Centromere/kinetochore protein zw10 homolog (zw10), Danio rerio

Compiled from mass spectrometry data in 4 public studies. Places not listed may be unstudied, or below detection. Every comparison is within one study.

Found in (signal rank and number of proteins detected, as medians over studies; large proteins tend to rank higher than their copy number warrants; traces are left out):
- larval trunk: #2400 of 6800 (1 study)
- sperm: #2700 of 4700 (1 study)
- PAC2 cells: #3600 of 6400 (1 study)
- liver: #3600 of 5200 (1 study)